== sds-22 (Protein phosphatase 1 regulatory subunit SDS22 homolog) in Caenorhabditis elegans ==

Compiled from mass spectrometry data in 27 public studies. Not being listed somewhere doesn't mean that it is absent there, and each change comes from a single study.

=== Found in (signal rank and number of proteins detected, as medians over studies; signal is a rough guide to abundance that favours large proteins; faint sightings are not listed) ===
• embryo	no. 630 of 1900 (1 study)
• young adult	no. 1300 of 5200 (2 studies, 1200 to 1400)
• whole organism	no. 1200 of 4100 (6 studies, 920 to 1400)
• larva	no. 1100 of 3300 (1 study)
• dauer larva	no. 1100 of 3100 (1 study)
• L4 larva	no. 1300 of 3800 (2 studies, 1100 to 1400)
• whole body	no. 1800 of 5100 (7 studies, 1100 to 2300)
• whole animal	no. 1700 of 4700 (4 studies, 850 to 2000)
• adult worm	no. 1300 of 2100 (1 study)
• gonad	no. 1700 of 2500 (1 study)
• gravid adult	no. 2100 of 3400 (1 study)

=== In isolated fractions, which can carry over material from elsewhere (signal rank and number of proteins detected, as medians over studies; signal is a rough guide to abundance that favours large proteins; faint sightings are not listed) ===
• whole-animal lysate, soluble fraction	no. 890 of 4000 (1 study)

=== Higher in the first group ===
• rpn-6 RNAi vs empty vector RNAi — whole day 5 adult Caenorhabditis elegans worms — quantified only in rpn-6 RNAi (n=3)

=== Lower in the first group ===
• added Hsp16.2 vs no added chaperone — insoluble fraction of lysate from non-synchronized hsp-17 deletion Caenorhabditis elegans heated at 37 °C — 3.1x (n=4)

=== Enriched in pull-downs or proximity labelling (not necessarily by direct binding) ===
• TEBP-2::GFP IP vs untagged N2 IP — anti-GFP immunoprecipitates from extracts of Caenorhabditis elegans embryos — 2.1x (n=4, technical repeats)
• Sip1 pull-down vs pre-immune serum control, at 37 °C — antiserum co-immunoprecipitations from lysate of mixed-stage Caenorhabditis elegans worms — 3.2x (n=3)
• Hsp16.2 pull-down vs pre-immune serum control, at 37 °C — antiserum co-immunoprecipitations from lysate of mixed-stage Caenorhabditis elegans worms — 3.8x (n=3)